# LDBPK_201220 Calpain-like cysteine peptidase, putative in Leishmania donovani

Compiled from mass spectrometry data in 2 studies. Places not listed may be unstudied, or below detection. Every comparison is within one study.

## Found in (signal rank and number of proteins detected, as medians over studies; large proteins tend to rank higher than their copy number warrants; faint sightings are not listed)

  cultured cells — #700 of 5800 (2 studies, 490 to 910)
  axenic amastigotes — #660 of 2500 (1 study)

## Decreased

  Leishmania donovani ornithine decarboxylase deletion (del-odc) promastigotes; 48 h putrescine starvation vs putrescine-supplemented 0 h: 1.9× (n=3)